Proteins captured from human HEK293T cell lysate by an E6AP–ubiquitin photo-crosslinking bait compared with empty Strep-Tactin beads

E6AP (UBE3A) is a HECT-type E3 ubiquitin ligase involved in HPV-driven cervical cancer and in Angelman and Dup15q syndromes. Here a catalytic-site mutant of E6AP (C820K) was stably linked to a ubiquitin carrying a photoactivatable diazirine group, immobilised on Strep-Tactin beads and incubated with HEK293T lysate. UV light at 365 nm was then used to crosslink nearby proteins before stringent washing and elution. Beads without bait, not irradiated, serve as the background control.

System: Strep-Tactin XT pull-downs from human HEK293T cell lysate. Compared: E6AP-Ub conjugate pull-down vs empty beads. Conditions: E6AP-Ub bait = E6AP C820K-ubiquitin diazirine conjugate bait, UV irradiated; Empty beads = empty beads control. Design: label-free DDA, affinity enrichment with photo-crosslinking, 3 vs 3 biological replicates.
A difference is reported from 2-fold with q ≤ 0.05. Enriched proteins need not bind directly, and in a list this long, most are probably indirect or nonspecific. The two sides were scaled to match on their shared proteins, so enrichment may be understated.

Of 318 proteins tested, 108 were enriched.

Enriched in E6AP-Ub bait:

| symbol | fold |
| --- | --- |
| PRKDC | 85× |
| SRRM2 | 76× |
| SLC25A5 | 48× |
| TRIM28 | 26× |
| TUFM | 23× |
| PHGDH | 22× |
| SLC25A3 | 18× |
| RPS3 | 17× |
| TCP1 | 12× |
| SNRNP200 | 10× |
| SFXN1 | 8.5× |
| EEF1A1/EEF1A1P5 | 8.4× |
| TIMM50 | 7.6× |
| DNAJA1 | 7.4× |
| RPL23 | 6.4× |
| TUBB4B | 5.9× |
| TUBB | 5.6× |
| TUBA1B/TUBA4A | 5.5× |
| PRRC2B | 5.5× |
| ATP5F1A | 5.2× |
| RPS16 | 5.1× |
| ARF4 | 4.5× |
| SSBP1 | 4.4× |
| ATP5F1C | 3.9× |
| RACK1 | 3.8× |
| DDX5 | 3.7× |
| RPL38 | 3.7× |
| MFAP1 | 3× |
| RPN1 | 3× |
| SSR1 | 2.9× |
| EFTUD2 | 2.9× |
| DDB1 | 2.9× |
| CCT3 | 2.8× |
| PRPF19 | 2.8× |
| PTBP1 | 2.8× |
| SF3B3 | 2.7× |
| RUVBL2 | 2.6× |
| LMNB1 | 2.5× |
| SF3B1 | 2.5× |
| PHB2 | 2.5× |
| FUBP3 | 2.4× |
| RPS5 | 2.4× |
| KPNB1 | 2.4× |
| EEF1G | 2.3× |
| DDX21 | 2.3× |
| RPS27 | 2.3× |
| DHX9 | 2.2× |
| EEF2 | 2.2× |
| RUVBL1 | 2.2× |
| RPS18 | 2× |

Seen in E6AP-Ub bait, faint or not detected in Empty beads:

| gene name | replicates detected |
| --- | --- |
| TOR1AIP1 | 3/3 |
| WRNIP1 | 3/3 |
| TECR | 3/3 |
| CSE1L | 3/3 |
| TUBA1A/TUBA3E | 3/3 |
| PSMD2 | 3/3 |
| PSMD7 | 3/3 |
| PRPF38A | 3/3 |
| SSR4 | 3/3 |
| SLC25A11 | 3/3 |
| TMEM33 | 3/3 |
| CYC1 | 3/3 |
| NDUFB10 | 3/3 |
| ZC4H2 | 3/3 |
| RPL8 | 3/3 |
| SLC16A1 | 3/3 |
| PSMD6 | 3/3 |
| NDUFA4 | 3/3 |
| PSMD14 | 3/3 |
| TUBA1C | 3/3 |
| HACD3 | 3/3 |
| SLC25A13 | 3/3 |
| ATP5MF | 3/3 |
| SLC25A1 | 3/3 |
| PSMC3 | 3/3 |
| PSMA1 | 3/3 |
| UBA1 | 3/3 |
| XPO1 | 3/3 |
| PSMD3 | 3/3 |
| ATP5MK | 3/3 |
| BSG | 3/3 |
| PSMD13 | 3/3 |
| TRIP13 | 3/3 |
| DPM1 | 3/3 |
| ARL1 | 3/3 |
| SAMHD1 | 3/3 |
| TUBB2A/TUBB2B | 3/3 |
| HERC2 | 3/3 |
| IRS4 | 3/3 |
| ACIN1 | 3/3 |
| SRPRB | 3/3 |
| PSMC2 | 3/3 |
| AGK | 3/3 |
| TUBB6 | 3/3 |
| SLC25A10 | 3/3 |
| PSMC6 | 3/3 |
| STT3A | 3/3 |
| PSMB2 | 3/3 |
| DDOST | 3/3 |
| OAT | 3/3 |
| CAD | 3/3 |
| RCN2 | 3/3 |
| PRPS1/PRPS1L1 | 3/3 |
| RPN2 | 3/3 |
| PSMA3 | 3/3 |
| RPL9 | 3/3 |
| PSMD12 | 3/3 |
| HSD17B12 | 3/3 |

The enriched proteins include mitochondrial inner-membrane carriers such as SLC25A5 and SLC25A3, mitochondrial TUFM and TIMM50, ribosomal proteins, tubulins and the chaperonin subunit TCP1. Many of these are frequent binders in affinity experiments, and much of this enrichment is also seen with E6AP lacking ubiquitin, so this list largely reflects what the bait protein captures generally rather than crosslinked substrates alone.